Sperm proteome from the cauda epididymis of Tmem232 knockout and wild-type mice

Sperm were collected from the cauda epididymis of adult male mice lacking Tmem232 and of wild-type males. TMEM232 is a transmembrane protein highly expressed in the testis. Male mice without it are infertile, and their sperm are immotile, with a defective flagellum, a faulty junction between midpiece and principal piece, and an irregular mitochondrial sheath.

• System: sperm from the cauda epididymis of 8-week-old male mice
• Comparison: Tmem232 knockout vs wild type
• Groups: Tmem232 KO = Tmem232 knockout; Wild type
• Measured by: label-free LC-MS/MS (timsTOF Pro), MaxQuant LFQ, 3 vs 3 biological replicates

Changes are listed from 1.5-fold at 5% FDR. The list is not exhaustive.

Of 4071 proteins compared, 45 were higher and 168 lower in “Tmem232 KO” than in “Wild type”.

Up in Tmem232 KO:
Mmp7 (Matrilysin): 5.7x, 3/3 agree, q=0.03; Plau (Urokinase-type plasminogen activator): 5.2x, 2/2 agree, q=0.03; Pdilt (Protein disulfide-isomerase-like protein of the testis): 4.8x, 3/3 agree, q=0.01; Crisp2 (Cysteine-rich secretory protein 2): 3.9x, 3/3 agree, q=0.03; Rpl27a (Large ribosomal subunit protein uL15): 3.5x, 3/3 agree, q=0.03; Eef1g (Elongation factor 1-gamma): 3.4x, 3/3 agree, q=0.01; Clca3a1 (Calcium-activated chloride channel regulator 3A-1): 3.2x, 3/3 agree, q=0.02; Clu (Clusterin): 3.2x, 3/3 agree, q=0.01; Ube2g1 (Ubiquitin-conjugating enzyme E2 G1): 3.1x, 3/3 agree, q=0.04; Ociad2 (OCIA domain-containing protein 2): 2.5x, 3/3 agree, q=0.03; Rpl13 (Large ribosomal subunit protein eL13): 2.4x, 3/3 agree, q=0.03; Ero1b (ERO1-like protein beta): 2.3x, 3/3 agree, q=0.03; Mfge8 (Lactadherin): 2.3x, 3/3 agree, q=0.05; Rpl36 (Large ribosomal subunit protein eL36): 2.2x, 3/3 agree, q=0.03; Rpl32 (Large ribosomal subunit protein eL32): 2.2x, 3/3 agree, q=0.008; Tarbp2 (RISC-loading complex subunit TARBP2): 2.1x, 3/3 agree, q=0.04; Dazap1 (DAZ-associated protein 1): 2.1x, 3/3 agree, q=0.03; Rpl23 (Large ribosomal subunit protein uL14): 2.1x, 3/3 agree, q=0.04; H3-3a/H3-5 (Histone H3.3): 2.1x, 3/3 agree, q=0.04; Cpn1 (Carboxypeptidase N catalytic chain): 2x, 3/3 agree, q=0.03; Cby2 (Protein chibby homolog 2): 2x, 3/3 agree, q=0.04; Abcb6 (ATP-binding cassette sub-family B member 6): 1.9x, 3/3 agree, q=0.04.
Rpl17 (Large ribosomal subunit protein uL22): 1.9x, 3/3 agree, q=0.03; Btf3l4 (Transcription factor BTF3 homolog 4): 1.9x, 3/3 agree, q=0.03; Czib (CXXC motif containing zinc binding protein): 1.9x, 3/3 agree, q=0.03; Cars1 (Cysteine--tRNA ligase, cytoplasmic): 1.9x, 3/3 agree, q=0.03; Rps28 (Small ribosomal subunit protein eS28): 1.9x, 3/3 agree, q=0.04; Naa25 (N-alpha-acetyltransferase 25, NatB auxiliary subunit): 1.9x, 3/3 agree, q=0.03; Pex14 (Peroxisomal membrane protein PEX14): 1.8x, 3/3 agree, q=0.02; Rps25 (Small ribosomal subunit protein eS25): 1.8x, 3/3 agree, q=0.05; Arfgap3 (ADP-ribosylation factor GTPase-activating protein 3): 1.8x, 3/3 agree, q=0.04; Vars1 (Valine--tRNA ligase): 1.7x, 3/3 agree, q=0.03; Rpl15 (Large ribosomal subunit protein eL15): 1.7x, 3/3 agree, q=0.04; Cherp (Calcium homeostasis endoplasmic reticulum protein): 1.7x, 3/3 agree, q=0.03; Eef1d (Elongation factor 1-delta): 1.7x, 3/3 agree, q=0.01; Creld2 (Protein disulfide isomerase Creld2): 1.7x, 3/3 agree, q=0.03; Rps24 (Small ribosomal subunit protein eS24): 1.6x, 3/3 agree, q=0.03; Iars1 (Isoleucine--tRNA ligase, cytoplasmic): 1.6x, 3/3 agree, q=0.03; Farsa (Phenylalanine--tRNA ligase alpha subunit): 1.6x, 3/3 agree, q=0.03; Krt19 (Keratin, type I cytoskeletal 19): 1.5x, 3/3 agree, q=0.03; Rps8 (Small ribosomal subunit protein eS8): 1.5x, 3/3 agree, q=0.03; Aimp1 (Aminoacyl tRNA synthase complex-interacting multifunctional protein 1): 1.5x, 3/3 agree, q=0.03; Kars1 (Lysine--tRNA ligase): 1.5x, 3/3 agree, q=0.03; Rpl7a (Large ribosomal subunit protein eL8): 1.5x, 3/3 agree, q=0.04.
Pa2g4 (Proliferation-associated protein 2G4): 1.5x, 3/3 agree, q=0.04.

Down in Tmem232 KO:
Dnah12 (Dynein axonemal heavy chain 12): 8.2x, 3/3 agree, q=0.03; Dynlt2 (Dynein light chain Tctex-type protein 2): 7x, 3/3 agree, q=0.03; Hspb9 (Heat shock protein beta-9): 5.3x, 3/3 agree, q=0.01; Ccdc81 (Coiled-coil domain-containing protein 81): 4.9x, 3/3 agree, q=0.03; Mmel1 (Membrane metallo-endopeptidase-like 1): 4.6x, 3/3 agree, q=0.03; Odad1 (Outer dynein arm-docking complex subunit 1): 4.5x, 3/3 agree, q=0.05; Armc3 (Armadillo repeat-containing protein 3): 4.1x, 3/3 agree, q=0.03; Kif9 (Kinesin-like protein KIF9): 4x, 3/3 agree, q=0.03; Spmip5 (Sperm-associated microtubule inner protein 5): 3.5x, 3/3 agree, q=0.03; Prss54 (Inactive serine protease 54): 3.5x, 3/3 agree, q=0.04; Defb22 (Beta-defensin 22): 3.4x, 3/3 agree, q=0.03; Slc25a40 (Mitochondrial glutathione transporter SLC25A40): 3.3x, 3/3 agree, q=0.04; Ptchd3 (Patched domain-containing protein 3): 3.3x, 3/3 agree, q=0.03; Zan (Zonadhesin): 3.3x, 3/3 agree, q=0.03; Cpa5 (Carboxypeptidase A5): 3.3x, 3/3 agree, q=0.04; Drc3 (Dynein regulatory complex subunit 3): 3.2x, 3/3 agree, q=0.03; Adam3 (A disintegrin and metallopeptidase domain 3): 3.2x, 3/3 agree, q=0.03; Spata31f3 (Protein SPATA31F3): 3.2x, 3/3 agree, q=0.03; SPMIP3 (Protein SPMIP3): 3.2x, 3/3 agree, q=0.04.
Lrrc34 (Leucine-rich repeat-containing protein 34): 3.2x, 2/2 agree, q=0.04; Izumo4 (Izumo sperm-egg fusion protein 4): 3.2x, 3/3 agree, q=0.03; Tex55 (Testis-specific expressed protein 55): 3.2x, 3/3 agree, q=0.03; Cfap58 (Cilia- and flagella-associated protein 58): 3.1x, 3/3 agree, q=0.03; Rsph6a (Radial spoke head protein 6 homolog A): 3.1x, 3/3 agree, q=0.03; Ccdc183 (Coiled-coil domain-containing protein 183): 3.1x, 3/3 agree, q=0.03; Cfap57 (Cilia- and flagella-associated protein 57): 3x, 3/3 agree, q=0.04; Enkur (Enkurin): 3x, 3/3 agree, q=0.04; Catsper2 (Cation channel sperm-associated protein 2): 3x, 3/3 agree, q=0.03; Zpbp (Zona pellucida-binding protein 1): 3x, 3/3 agree, q=0.03; Gas8 (Dynein regulatory complex subunit 4): 3x, 3/3 agree, q=0.03; Cfap210 (Cilia- and flagella- associated protein 210): 3x, 3/3 agree, q=0.04; Mtfp1 (Mitochondrial fission process protein 1): 2.9x, 3/3 agree, q=0.04; Eqtn (Equatorin): 2.9x, 3/3 agree, q=0.03; Pacrg (Parkin coregulated gene protein homolog): 2.9x, 3/3 agree, q=0.03; Tmem89 (Transmembrane protein 89): 2.9x, 3/3 agree, q=0.05; Ccdc40 (Coiled-coil domain-containing protein 40): 2.9x, 3/3 agree, q=0.03; Cd46 (Membrane cofactor protein): 2.9x, 3/3 agree, q=0.03; Spa17 (Sperm surface protein Sp17): 2.9x, 3/3 agree, q=0.03.
Acrbp (Acrosin-binding protein): 2.8x, 3/3 agree, q=0.03; Zp3r (Zona pellucida sperm-binding protein 3 receptor): 2.8x, 3/3 agree, q=0.03; Nsun4 (Sperm head and tail associated protein): 2.8x, 3/3 agree, q=0.03; Odad4 (Outer dynein arm-docking complex subunit 4): 2.8x, 3/3 agree, q=0.03; Efcab6 (EF-hand calcium-binding domain-containing protein 6): 2.8x, 3/3 agree, q=0.03; Adam24 (Disintegrin and metalloproteinase domain-containing protein 24): 2.8x, 3/3 agree, q=0.04; Trim69 (E3 ubiquitin-protein ligase TRIM69): 2.8x, 3/3 agree, q=0.04; Il4i1 (L-amino-acid oxidase): 2.8x, 3/3 agree, q=0.03; Izumo1 (Izumo sperm-egg fusion protein 1): 2.8x, 3/3 agree, q=0.03; Saxo4 (Stabilizer of axonemal microtubules 4): 2.8x, 3/3 agree, q=0.04; Fscb (Fibrous sheath CABYR-binding protein): 2.8x, 3/3 agree, q=0.03; Cyct (Cytochrome c, testis-specific): 2.8x, 3/3 agree, q=0.04; Spag6 (Sperm-associated antigen 6): 2.8x, 3/3 agree, q=0.05; Spaca4 (Sperm acrosome membrane-associated protein 4): 2.8x, 3/3 agree, q=0.03; Lrrc23 (Leucine-rich repeat-containing protein 23): 2.8x, 3/3 agree, q=0.04; Ment (Protein MENT): 2.8x, 3/3 agree, q=0.03; Actl7a (Actin-like protein 7A): 2.7x, 3/3 agree, q=0.03; Bpi (Bactericidal permeability-increasing protein): 2.7x, 3/3 agree, q=0.03; Spmip8 (Sperm microtubule inner protein 8): 2.7x, 3/3 agree, q=0.03.
Fsip2 (Fibrous sheath-interacting protein 2): 2.7x, 3/3 agree, q=0.04; Cfap126 (Protein Flattop): 2.7x, 3/3 agree, q=0.04; Tekt3 (Tektin-3): 2.7x, 3/3 agree, q=0.04; Spaca1 (Sperm acrosome membrane-associated protein 1): 2.7x, 3/3 agree, q=0.04; Zpbp2 (Zona pellucida-binding protein 2): 2.7x, 3/3 agree, q=0.03; Dusp21 (Dual specificity phosphatase 21): 2.7x, 3/3 agree, q=0.04; Hyal5 (Hyaluronidase-5): 2.7x, 3/3 agree, q=0.03; Tuba3a (Tubulin alpha-3 chain): 2.7x, 3/3 agree, q=0.03; Acr (Acrosin): 2.7x, 3/3 agree, q=0.03; Septin4 (Septin-4): 2.7x, 3/3 agree, q=0.04; Phospho1 (Phosphoethanolamine/phosphocholine phosphatase): 2.7x, 3/3 agree, q=0.03; Tekt4 (Tektin-4): 2.6x, 3/3 agree, q=0.03; Dnah8 (Dynein axonemal heavy chain 8): 2.6x, 3/3 agree, q=0.04; Rsph3b/Rsph3a (Radial spoke head protein 3 homolog B): 2.6x, 3/3 agree, q=0.04; Cfap107 (Cilia- and flagella-associated protein 107): 2.6x, 3/3 agree, q=0.03; Pfn3 (Profilin-3): 2.6x, 3/3 agree, q=0.03; Ace3 (Angiotensin-converting enzyme-like protein Ace3): 2.6x, 3/3 agree, q=0.03; Pebp4 (Phosphatidylethanolamine-binding protein 4): 2.6x, 3/3 agree, q=0.03; Insl6 (Insulin-like peptide INSL6): 2.6x, 3/3 agree, q=0.03.
Dnai1 (Dynein axonemal intermediate chain 1): 2.6x, 3/3 agree, q=0.03; SPMIP6 (Sperm microtubule inner protein 6): 2.6x, 3/3 agree, q=0.03; Oaz3 (Ornithine decarboxylase antizyme 3): 2.6x, 3/3 agree, q=0.03; Dnai2 (Dynein axonemal intermediate chain 2): 2.5x, 3/3 agree, q=0.04; Cimip2a (Ciliary microtubule inner protein 2A): 2.5x, 3/3 agree, q=0.03; Spaca5 (Sperm acrosome-associated protein 5): 2.5x, 3/3 agree, q=0.03; Tekt5 (Tektin-5): 2.5x, 3/3 agree, q=0.03; Slc2a5 (Solute carrier family 2, facilitated glucose transporter member 5): 2.5x, 3/3 agree, q=0.04; Dnah17 (Dynein axonemal heavy chain 17): 2.5x, 3/3 agree, q=0.04; Satl1 (Spermidine/spermine N(1)-acetyltransferase-like protein 1): 2.5x, 3/3 agree, q=0.04; Ccdc136 (Coiled-coil domain-containing protein 136): 2.5x, 3/3 agree, q=0.04; Spesp1 (Sperm equatorial segment protein 1): 2.5x, 3/3 agree, q=0.03; Slc16a7 (Monocarboxylate transporter 2): 2.5x, 3/3 agree, q=0.05; Odf1 (Outer dense fiber protein 1): 2.5x, 3/3 agree, q=0.04; Efhc1 (EF-hand domain-containing protein 1): 2.5x, 3/3 agree, q=0.03; Capza3 (F-actin-capping protein subunit alpha-3): 2.5x, 3/3 agree, q=0.04; Ccdc63 (Coiled-coil domain-containing protein 63): 2.5x, 3/3 agree, q=0.04; Cfap52 (Cilia- and flagella-associated protein 52): 2.4x, 3/3 agree, q=0.04; Odf2 (Outer dense fiber protein 2): 2.4x, 3/3 agree, q=0.03.
Cimip2c (Ciliary microtubule inner protein 2C): 2.4x, 3/3 agree, q=0.03; Man2b2 (Epididymis-specific alpha-mannosidase): 2.4x, 3/3 agree, q=0.03; Rsph9 (Radial spoke head protein 9 homolog): 2.4x, 3/3 agree, q=0.03; Akap3 (A-kinase anchor protein 3): 2.4x, 3/3 agree, q=0.03; Lelp1 (Late cornified envelope-like proline-rich protein 1): 2.4x, 3/3 agree, q=0.05; Lyzl4 (Lysozyme-like protein 4): 2.4x, 3/3 agree, q=0.03; Fndc8 (Fibronectin type III domain-containing protein 8): 2.4x, 3/3 agree, q=0.04; Gpx4 (Phospholipid hydroperoxide glutathione peroxidase GPX4): 2.4x, 3/3 agree, q=0.04; Cimap1a (Ciliary microtubule associated protein 1A): 2.4x, 3/3 agree, q=0.04; Ccin (Calicin): 2.4x, 3/3 agree, q=0.04; Irgc (Interferon-inducible GTPase 5): 2.4x, 3/3 agree, q=0.04; Pdha2 (Pyruvate dehydrogenase E1 component subunit alpha, testis-specific form, mitochondrial): 2.3x, 3/3 agree, q=0.04; Spink2 (Serine protease inhibitor Kazal-type 2): 2.3x, 3/3 agree, q=0.04; Mns1 (Meiosis-specific nuclear structural protein 1): 2.3x, 3/3 agree, q=0.03; Mpc2 (Mitochondrial pyruvate carrier 2): 2.3x, 3/3 agree, q=0.03; Garin3 (Golgi-associated RAB2B interactor protein 3): 2.3x, 3/3 agree, q=0.03; Tekt2 (Tektin-2): 2.3x, 3/3 agree, q=0.04; Spaca3 (Sperm acrosome membrane-associated protein 3): 2.3x, 3/3 agree, q=0.03; Tssk1b (Testis-specific serine/threonine-protein kinase 1): 2.3x, 3/3 agree, q=0.04.
Spmip9 (Protein SPMIP9): 2.3x, 3/3 agree, q=0.04; Nmes1 (Normal mucosa of esophagus-specific gene 1 protein): 2.2x, 3/3 agree, q=0.03; Gk2 (Glycerol kinase 2): 2.2x, 3/3 agree, q=0.04; Prcp (Lysosomal Pro-X carboxypeptidase): 2.2x, 3/3 agree, q=0.03; Akap4 (A-kinase anchor protein 4): 2.2x, 3/3 agree, q=0.04; Spam1 (Hyaluronidase PH-20): 2.2x, 3/3 agree, q=0.04; Thnsl1 (Threonine synthase-like 1): 2.1x, 3/3 agree, q=0.04; Slc2a3 (Solute carrier family 2, facilitated glucose transporter member 3): 2.1x, 3/3 agree, q=0.04; Hk1 (Hexokinase-1): 2.1x, 3/3 agree, q=0.03; Adam2 (Disintegrin and metalloproteinase domain-containing protein 2): 2.1x, 3/3 agree, q=0.05; Rsph1 (Radial spoke head 1 homolog): 2.1x, 3/3 agree, q=0.03; Glipr1l2 (GLIPR1-like protein 2): 2.1x, 3/3 agree, q=0.05; Plbd1 (Phospholipase B-like 1): 2.1x, 3/3 agree, q=0.03; Arsa (Arylsulfatase A): 2.1x, 3/3 agree, q=0.04; Glipr1l1 (GLIPR1-like protein 1): 2.1x, 3/3 agree, q=0.04; Adam5 (Disintegrin and metalloproteinase domain-containing protein 5): 2.1x, 3/3 agree, q=0.05; Slc25a31 (ADP/ATP translocase 4): 2x, 3/3 agree, q=0.04; Ptpmt1 (Phosphatidylglycerophosphatase and protein-tyrosine phosphatase 1): 2x, 3/3 agree, q=0.04; Ropn1l (Ropporin-1-like protein): 2x, 3/3 agree, q=0.03.
Sucla2 (Succinate--CoA ligase [ADP-forming] subunit beta, mitochondrial): 2x, 3/3 agree, q=0.04; Cox6b2 (Cytochrome c oxidase subunit 6B2): 1.9x, 3/3 agree, q=0.04; Crat (Carnitine O-acetyltransferase): 1.9x, 3/3 agree, q=0.04; Oxsm (3-oxoacyl-[acyl-carrier-protein] synthase, mitochondrial): 1.9x, 3/3 agree, q=0.04; Rab2a (Ras-related protein Rab-2A): 1.9x, 3/3 agree, q=0.03; Fahd2a (Oxaloacetate tautomerase Fahd2a, mitochondrial): 1.9x, 3/3 agree, q=0.05; Fmo3 (Flavin-containing monooxygenase 3): 1.8x, 3/3 agree, q=0.03; Tubb4b (Tubulin beta-4B chain): 1.8x, 3/3 agree, q=0.05; Dmac2l (ATP synthase subunit s, mitochondrial): 1.8x, 3/3 agree, q=0.04; Bspry (B box and SPRY domain-containing protein): 1.8x, 3/3 agree, q=0.04; Dnajc11 (DnaJ homolog subfamily C member 11): 1.8x, 3/3 agree, q=0.04; Scamp2 (Secretory carrier-associated membrane protein 2): 1.8x, 3/3 agree, q=0.03; Suclg1 (Succinate--CoA ligase [ADP/GDP-forming] subunit alpha, mitochondrial): 1.7x, 3/3 agree, q=0.04; C4bpa (C4b-binding protein): 1.7x, 3/3 agree, q=0.04; Sod2 (Superoxide dismutase [Mn], mitochondrial): 1.7x, 3/3 agree, q=0.04; Cox5b (Cytochrome c oxidase subunit 5B, mitochondrial): 1.7x, 3/3 agree, q=0.03; Sdhc (Succinate dehydrogenase cytochrome b560 subunit, mitochondrial): 1.7x, 3/3 agree, q=0.04; Htra2 (Serine protease HTRA2, mitochondrial): 1.7x, 3/3 agree, q=0.03; Mtco1 (Cytochrome c oxidase subunit 1): 1.7x, 3/3 agree, q=0.03.
Cisd1 (CDGSH iron-sulfur domain-containing protein 1): 1.7x, 3/3 agree, q=0.04; Atp2b4 (Plasma membrane calcium-transporting ATPase 4): 1.7x, 3/3 agree, q=0.04; Vdac2 (Non-selective voltage-gated ion channel VDAC2): 1.7x, 3/3 agree, q=0.04; Cox4i1 (Cytochrome c oxidase subunit 4 isoform 1, mitochondrial): 1.6x, 3/3 agree, q=0.03; Uqcrc2 (Cytochrome b-c1 complex subunit 2, mitochondrial): 1.6x, 3/3 agree, q=0.04; Acot9 (Acyl-coenzyme A thioesterase 9, mitochondrial): 1.6x, 3/3 agree, q=0.03; Cs (Citrate synthase, mitochondrial): 1.6x, 3/3 agree, q=0.04; Cpt2 (Carnitine O-palmitoyltransferase 2, mitochondrial): 1.6x, 3/3 agree, q=0.04; Ndufb7 (NADH dehydrogenase [ubiquinone] 1 beta subcomplex subunit 7): 1.6x, 3/3 agree, q=0.03; Ogdh (2-oxoglutarate dehydrogenase complex component E1): 1.6x, 3/3 agree, q=0.04; Sdha (Succinate dehydrogenase [ubiquinone] flavoprotein subunit, mitochondrial): 1.6x, 3/3 agree, q=0.04; Ndufab1 (Acyl carrier protein, mitochondrial): 1.6x, 3/3 agree, q=0.05; Ckmt1 (Creatine kinase U-type, mitochondrial): 1.6x, 3/3 agree, q=0.03; Atp13a4 (Probable cation-transporting ATPase 13A4): 1.5x, 3/3 agree, q=0.03; Cox6c (Cytochrome c oxidase subunit 6C): 1.5x, 3/3 agree, q=0.03; Atp5mk (ATP synthase F(0) complex subunit k, mitochondrial): 1.5x, 3/3 agree, q=0.03.

Many axonemal and flagellar proteins are lower in knockout sperm, including outer dynein arm, radial spoke and dynein regulatory complex components (Odad1, Rsph6a, Drc3, Cfap57, Cfap58), which fits the structural defects of the flagellum. Several large-subunit ribosomal proteins are higher, consistent with incomplete removal of cytoplasm during spermatid maturation. Some of the higher proteins, such as clusterin, lactadherin, matrilysin and carboxypeptidase N, are secreted into epididymal fluid, so part of the increase may reflect more fluid or epithelial material relative to sperm rather than changes within the sperm.